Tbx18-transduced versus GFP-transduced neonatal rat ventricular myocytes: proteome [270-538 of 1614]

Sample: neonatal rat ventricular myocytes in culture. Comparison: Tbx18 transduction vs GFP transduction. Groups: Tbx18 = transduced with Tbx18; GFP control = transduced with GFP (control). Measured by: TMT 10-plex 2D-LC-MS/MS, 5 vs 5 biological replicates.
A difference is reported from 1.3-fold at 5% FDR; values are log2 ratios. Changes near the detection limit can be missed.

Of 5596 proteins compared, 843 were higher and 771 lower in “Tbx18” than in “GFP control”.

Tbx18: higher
- P3h3 – prolyl 3-hydroxylase 3	+1.1
- Col6a1 – collagen, type VI, alpha 1	+1.1
- Vsnl1 – visinin-like protein 1	+1.0
- Myof – myoferlin-like	+1.0
- Myl6l – myosin light polypeptide 6	+1.0
- Lasp1 – LIM and SH3 domain protein 1	+1.0
- Capg – macrophage-capping protein	+1.0
- Mlf2 – myeloid leukemia factor 2	+1.0
- Mlkl – rCG51567-like	+1.0
- Gda – guanine deaminase	+1.0
- Clip2 – CAP-Gly domain-containing linker protein 2	+1.0
- Col3a1 – collagen alpha-1(III) chain precursor	+1.0
- Rftn1 – raft-linking protein	+1.0
- 293343918 – rCG54286-like	+1.0
- Ccdc80 – coiled-coil domain-containing protein 80 precursor	+1.0
- Agrn – agrin precursor	+1.0
- B2m – beta-2-microglobulin precursor	+1.0
- Fads2 – fatty acid desaturase 2	+1.0
- Aldh1l2 – probable 10-formyltetrahydrofolate dehydrogenase ALDH1L2	+1.0
- Bmp1 – bone morphogenetic protein 1 precursor	+1.0
- Cdkn1c – cyclin-dependent kinase inhibitor 1C, p57 isoform 2	+1.0
- Tagln2 – transgelin-2	+1.0
- Itgb3 – integrin, beta 3 precursor	+1.0
- Kif3c – kinesin-like protein KIF3C	+1.0
- Rab23 – ras-related protein Rab-23	+1.0
- Bgn – biglycan precursor	+1.0
- C4b – complement component 4, gene 2 precursor	+1.0
- Col5a1 – collagen alpha-1(V) chain precursor	+1.0
- Notch3 – neurogenic locus notch homolog protein 3 precursor	+1.0
- Gsta1 – glutathione S-transferase alpha-3	+1.0
- Mmp2 – 72 kDa type IV collagenase precursor	+1.0
- Mboat7 – lysophospholipid acyltransferase 7	+1.0
- Ehd2 – EH domain-containing protein 2	+1.0
- Cd63 – CD63 antigen	+1.0
- Pdgfra – platelet-derived growth factor receptor alpha precursor	+1.0
- Col6a2 – collagen, type VI, alpha 2 precursor	+1.0
- Micall2 – MICAL-like 2-like	+1.0
- Gpc6 – glypican 6-like	+1.0
- Rai14 – ankycorbin	+1.0
- Cyp20a1 – cytochrome P450 20A1	+0.9
- Rcn1 – reticulocalbin-1 precursor	+0.9
- Cbr3 – carbonyl reductase	+0.9
- Nqo1 – NAD(P)H dehydrogenase [quinone] 1	+0.9
- Cdk1 – cyclin-dependent kinase 1	+0.9
- Hmgcs1 – hydroxymethylglutaryl-CoA synthase, cytoplasmic	+0.9
- Ano6 – anoctamin-6	+0.9
- Ppp1r18 – phostensin	+0.9
- Slfn5 – schlafen family member 5	+0.9
- 164698508 – septin-9 isoform 2	+0.9
- Rcn2 – reticulocalbin-2 precursor	+0.9
- Myl12a – myosin regulatory light chain RLC-A	+0.9
- Tpm3 – tropomyosin alpha-3 chain isoform 2	+0.9
- Rcn3 – reticulocalbin 3, EF-hand calcium binding domain precursor	+0.9
- Gpx8 – probable glutathione peroxidase 8	+0.9
- Dpysl3 – dihydropyrimidinase-related protein 3	+0.9
- Rgs10 – regulator of G-protein signaling 10	+0.9
- Anxa4 – annexin A4	+0.9
- Lum – lumican precursor	+0.9
- Lrrc17 – leucine rich repeat containing 17 precursor	+0.9
- Gmfg – glia maturation factor gamma	+0.9
- Tkt – transketolase	+0.9
- Ssfa2 – sperm specific antigen 2	+0.9
- Sparc – SPARC precursor	+0.9
- Arhgdib – rho GDP-dissociation inhibitor 2	+0.9
- Tmem43 – transmembrane protein 43	+0.9
- Fabp5 – fatty acid-binding protein, epidermal	+0.9
- Slit3 – slit homolog 3 protein precursor	+0.9
- Cyr61 – protein CYR61 precursor	+0.9
- Tes – testin	+0.9
- Adam12 – ADAM metallopeptidase domain 12	+0.9
- Fhod1 – formin homology 2 domain containing 1	+0.9
- Srsf9 – serine/arginine-rich splicing factor 9	+0.9
- S100a11 – protein S100-A11	+0.9
- Rbp1 – retinol-binding protein 1	+0.9
- Adhfe1 – hydroxyacid-oxoacid transhydrogenase, mitochondrial	+0.9
- Sdf4 – 45 kDa calcium-binding protein	+0.9
- Fas – tumor necrosis factor receptor superfamily member 6 precursor	+0.9
- Zc3hav1 – zinc finger CCCH-type antiviral protein 1	+0.9
- Anxa2 – annexin A2	+0.9
- Cdkn2b – cyclin-dependent kinase 4 inhibitor B	+0.9
- Aldh1a2 – retinal dehydrogenase 2	+0.9
- Gucy1b3 – guanylate cyclase soluble subunit beta-1	+0.9
- Actn1 – alpha-actinin-1	+0.9
- Mylk – myosin light chain kinase, smooth muscle	+0.9
- Csrp1 – cysteine and glycine-rich protein 1	+0.9
- Sqrdl – sulfide:quinone oxidoreductase, mitochondrial	+0.9
- Tnks1bp1 – tankyrase 1 binding protein 1	+0.9
- Arpc1b – actin-related protein 2/3 complex subunit 1B	+0.9
- Erap1 – endoplasmic reticulum aminopeptidase 1 precursor	+0.9
- Csrp2 – cysteine and glycine-rich protein 2	+0.9
- Pkd2 – polycystin 2-like	+0.9
- Stat6 – signal transducer and transcription activator 6	+0.9
- Aacs – acetoacetyl-CoA synthetase	+0.9
- Fam114a1 – hypothetical protein	+0.9
- Flrt2 – leucine-rich repeat transmembrane protein FLRT2 precursor	+0.8
- Cd151 – CD151 antigen	+0.8
- 293342900 – DnaJ (Hsp40) homolog, subfamily C, member 1-like	+0.8
- Clic1 – chloride intracellular channel protein 1	+0.8
- Akr1b8 – aldose reductase-related protein 2	+0.8
- Notch2 – neurogenic locus notch homolog protein 2 precursor	+0.8
- Stim1 – stromal interaction molecule 1 precursor	+0.8
- Gsdmd – gasdermin-D	+0.8
- Ugdh – UDP-glucose 6-dehydrogenase	+0.8
- Farp1 – FERM, RhoGEF and pleckstrin domain-containing protein 1	+0.8
- Map6 – microtubule-associated protein 6	+0.8
- Pgrmc1 – membrane-associated progesterone receptor component 1	+0.8
- Eps8 – epidermal growth factor receptor pathway substrate 8	+0.8
- Calu – calumenin isoform a precursor	+0.8
- Spon1 – spondin-1 precursor	+0.8
- Slc9a3r1 – Na(+)/H(+) exchange regulatory cofactor NHE-RF1	+0.8
- Maged2 – melanoma-associated antigen D2	+0.8
- Mki67 – antigen identified by monoclonal antibody Ki 67	+0.8
- Gfpt2 – glucosamine--fructose-6-phosphate aminotransferase [isomerizing] 2	+0.8
- C3 – complement C3 precursor	+0.8
- Pcolce – procollagen C-endopeptidase enhancer 1 precursor	+0.8
- Rab31 – ras-related protein Rab-31	+0.8
- Unc45a – protein unc-45 homolog A	+0.8
- Marcksl1 – MARCKS-related protein	+0.8
- Stk10 – serine/threonine-protein kinase 10	+0.8
- Filip1l – similar to 4631422O05Rik protein	+0.8
- Cox4i2 – cytochrome c oxidase subunit 4 isoform 2, mitochondrial isoform 2	+0.8
- Glipr2 – GLI pathogenesis-related 2	+0.8
- Fam107b – protein FAM107B	+0.8
- St5 – suppression of tumorigenicity 5 protein	+0.8
- P3h4 – synaptonemal complex protein SC65	+0.8
- Gpx7 – glutathione peroxidase 7 precursor	+0.8
- Fkbp10 – peptidyl-prolyl cis-trans isomerase FKBP10 precursor	+0.8
- Sipa1 – signal-induced proliferation-associated protein 1	+0.8
- Dnase2 – deoxyribonuclease-2-alpha precursor	+0.8
- Pcna – proliferating cell nuclear antigen	+0.8
- Impdh1 – inosine-5'-monophosphate dehydrogenase 1	+0.8
- Vat1 – synaptic vesicle membrane protein VAT-1 homolog	+0.8
- Twf1 – twinfilin-1	+0.8
- Dcxr – L-xylulose reductase	+0.8

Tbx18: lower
- Nexn – nexilin isoform s	-0.8
- Mavs – mitochondrial antiviral-signaling protein	-0.8
- Aamdc – uncharacterized protein LOC361606	-0.8
- Fuom – uncharacterized protein LOC293587	-0.8
- Pgm1 – phosphoglucomutase-1	-0.8
- Ak2 – adenylate kinase 2, mitochondrial isoform b	-0.8
- Tpi1 – triosephosphate isomerase	-0.8
- Ptgr1 – prostaglandin reductase 1	-0.8
- Pdxp – pyridoxal phosphate phosphatase	-0.8
- Erbb4 – receptor tyrosine-protein kinase erbB-4 precursor	-0.8
- Speg – striated muscle-specific serine/threonine-protein kinase isoform 1	-0.8
- Ndufa4 – NADH dehydrogenase [ubiquinone] 1 alpha subcomplex subunit 4	-0.8
- Vldlr – very low-density lipoprotein receptor precursor	-0.8
- Parvb – beta-parvin	-0.8
- Pygm – glycogen phosphorylase, muscle form	-0.8
- Klhl41 – kelch repeat and BTB domain-containing protein 10	-0.8
- Smtn – smoothelin	-0.8
- Plin4 – plasma membrane associated protein, S3-12	-0.8
- Mrpl54 – 39S ribosomal protein L54, mitochondrial	-0.8
- Cox6a2 – cytochrome c oxidase subunit 6A2, mitochondrial precursor	-0.8
- Adamts2 – A disintegrin and metalloproteinase with thrombospondin motifs 2 precursor	-0.8
- Atp1a1 – sodium/potassium-transporting ATPase subunit alpha-1 precursor	-0.8
- Myzap – myocardial zonula adherens protein precursor	-0.8
- Naprt – nicotinate phosphoribosyltransferase	-0.8
- Ctsc – dipeptidyl peptidase 1 precursor	-0.8
- Acsl1 – long-chain-fatty-acid--CoA ligase 1	-0.8
- Gprin3 – rCG52360-like	-0.8
- Jph2 – junctophilin-2	-0.8
- Ywhah – 14-3-3 protein eta	-0.8
- Klhl40 – kelch repeat and BTB domain-containing protein 5	-0.8
- Gstm7 – glutathione S-transferase Yb-3	-0.8
- Slain2 – SLAIN motif-containing protein 2	-0.8
- Cirbp – cold-inducible RNA-binding protein	-0.8
- Mrps36 – mitochondrial ribosomal protein S36	-0.7
- Fam63b – hypothetical protein isoform 1	-0.7
- Akap1 – A-kinase anchor protein 1, mitochondrial	-0.7
- Abcc9 – ATP-binding cassette sub-family C member 9	-0.7
- Acacb – acetyl-CoA carboxylase 2	-0.7
- Ap1s2 – AP-1 complex subunit sigma-2	-0.7
- Arhgap26 – rho GTPase-activating protein 26	-0.7
- Fsd1l – fibronectin type III and SPRY domain containing 1-like	-0.7
- Clybl – citrate lyase subunit beta-like protein, mitochondrial precursor	-0.7
- Mylk3 – myosin light chain kinase 3	-0.7
- Timm9 – translocase of inner mitochondrial membrane 9 homolog isoform 2	-0.7
- Hddc3 – HD domain-containing protein 3	-0.7
- Dip2c – disco-interacting protein 2 homolog C	-0.7
- Hspb8 – heat shock protein beta-8	-0.7
- Txn2 – thioredoxin, mitochondrial precursor	-0.7
- Casq2 – calsequestrin-2 precursor	-0.7
- Bag3 – BAG family molecular chaperone regulator 3	-0.7
- Asb2 – ankyrin repeat and SOCS box protein 2	-0.7
- Phyh – phytanoyl-CoA dioxygenase, peroxisomal precursor	-0.7
- Ppp2r5a – serine/threonine-protein phosphatase 2A 56 kDa regulatory subunit alpha isoform	-0.7
- LOC689064 – hemoglobin subunit beta-2	-0.7
- Ggct – gamma-glutamyl cyclotransferase	-0.7
- Dnaja4 – dnaJ homolog subfamily A member 4	-0.7
- Rdx – radixin	-0.7
- Chrm2 – muscarinic acetylcholine receptor M2	-0.7
- Synpo2 – synaptopodin-2	-0.7
- Rnf207 – ring finger protein 207	-0.7
- Bsg – basigin isoform 2 precursor	-0.7
- Cisd1 – CDGSH iron-sulfur domain-containing protein 1	-0.7
- Mecp2 – methyl-CpG-binding protein 2	-0.7
- Hadh – hydroxyacyl-coenzyme A dehydrogenase, mitochondrial precursor	-0.7
- Rbpms2 – RNA binding protein with multiple splicing 2	-0.7
- Cdh17 – cadherin-17 precursor	-0.7
- LOC681367 – rCG63734-like	-0.7
- Hccs – holocytochrome c synthase	-0.7
- Anks1a – ankyrin repeat and SAM domain-containing protein 1A	-0.7
- Pnpo – pyridoxine-5'-phosphate oxidase	-0.7
- Plbd1 – phospholipase B-like 1 precursor	-0.7
- RGD1309188 – uncharacterized protein LOC315463	-0.7
- Gpd1l – glycerol-3-phosphate dehydrogenase 1-like protein	-0.7
- Neo1 – neogenin homolog 1 (chicken)	-0.7
- Adcy5 – adenylate cyclase type 5	-0.7
- Akap6 – A-kinase anchor protein 6	-0.7
- Scand3-ps1 – SCAN domain containing 3-like	-0.7
- 110189664 – NADH dehydrogenase subunit 2 (mitochondrion)	-0.7
- Ckm – creatine kinase M-type	-0.7
- Trim55 – tripartite motif-containing protein 55	-0.7
- Slc12a7 – solute carrier family 12 member 7	-0.7
- Fbxo40 – F-box protein 40	-0.7
- Bzw2 – basic leucine zipper and W2 domain-containing protein 2	-0.7
- Rmdn1 – regulator of microtubule dynamics protein 1	-0.7
- Chchd3 – coiled-coil-helix-coiled-coil-helix domain-containing protein 3, mitochondrial	-0.7
- Rps6ka5 – ribosomal protein S6 kinase alpha-5	-0.7
- Clic5 – chloride intracellular channel protein 5	-0.7
- Cacna1c – voltage-dependent L-type calcium channel subunit alpha-1C	-0.7
- Nit2 – omega-amidase NIT2	-0.7
- Hrc – sarcoplasmic reticulum histidine-rich calcium-binding protein precursor	-0.7
- Isoc2b – isochorismatase domain-containing protein 2, mitochondrial precursor	-0.7
- Gnao1 – guanine nucleotide-binding protein G(o) subunit alpha	-0.7
- Ccdc69 – coiled-coil domain-containing protein 69	-0.7
- Hmgb3 – high mobility group box 3	-0.7
- Cmc1 – COX assembly mitochondrial protein homolog isoform 1	-0.7
- Bnip3-ps1 – similar to BCL2/adenovirus E1B 19 kDa-interacting protein 3	-0.7
- Pgk1 – phosphoglycerate kinase 1	-0.7
- Scn5a – sodium channel protein type 5 subunit alpha isoform 1	-0.7
- Slc25a13 – solute carrier family 25, member 13 (citrin)	-0.7
- Cltb – clathrin light chain B	-0.7
- Kcnj5 – G protein-activated inward rectifier potassium channel 4	-0.7
- Akap8l – A-kinase anchor protein 8-like	-0.7
- Pacsin2 – protein kinase C and casein kinase substrate in neurons 2 protein	-0.7
- Rassf3 – ras association domain-containing protein 3	-0.7
- Fhl2 – four and a half LIM domains protein 2	-0.7
- Inpp1 – inositol polyphosphate 1-phosphatase	-0.7
- Ddah1 – N(G),N(G)-dimethylarginine dimethylaminohydrolase 1	-0.7
- RGD1308601 – uncharacterized protein LOC307249	-0.7
- Timm10 – mitochondrial import inner membrane translocase subunit Tim10	-0.7
- Atp2a2 – sarcoplasmic/endoplasmic reticulum calcium ATPase 2 isoform b	-0.7
- Hspb7 – heat shock protein beta-7	-0.7
- Dcaf11 – DDB1- and CUL4-associated factor 11	-0.7
- Mpp7 – membrane protein, palmitoylated 7 (MAGUK p55 subfamily member 7) isoform 2	-0.7
- Ank3 – ankyrin 3, epithelial isoform 1	-0.7
- Lmo7 – LIM domain only protein 7	-0.7
- Perm1 – uncharacterized protein LOC313776	-0.7
- Dynll2 – dynein light chain 2, cytoplasmic	-0.6
- Eef1a2 – elongation factor 1-alpha 2	-0.6
- Slc25a23 – solute carrier family 25 (mitochondrial carrier	-0.6
- Esd – S-formylglutathione hydrolase	-0.6
- Slc25a30 – kidney mitochondrial carrier protein 1	-0.6
- Dbi – acyl-CoA-binding protein	-0.6
- LOC683897 – uncharacterized protein LOC683897	-0.6
- Ankrd10 – ankyrin repeat domain 10	-0.6
- Cox6a1 – cytochrome c oxidase subunit 6A1, mitochondrial precursor	-0.6
- Coq9 – ubiquinone biosynthesis protein COQ9, mitochondrial precursor	-0.6
- Mrpl41 – 39S ribosomal protein L41, mitochondrial precursor	-0.6
- Adssl1 – adenylosuccinate synthase like 1-like isoform 2	-0.6
- Sort1 – sortilin precursor	-0.6
- Pde2a – cGMP-dependent 3',5'-cyclic phosphodiesterase isoform 2 precursor	-0.6
- LOC100365089 – rCG50929-like	-0.6
- Atpif1 – ATPase inhibitor, mitochondrial precursor	-0.6
- Kcnh2 – potassium voltage-gated channel subfamily H member 2	-0.6
- Hint1 – histidine triad nucleotide-binding protein 1	-0.6
- Dtnb – dystrobrevin beta	-0.6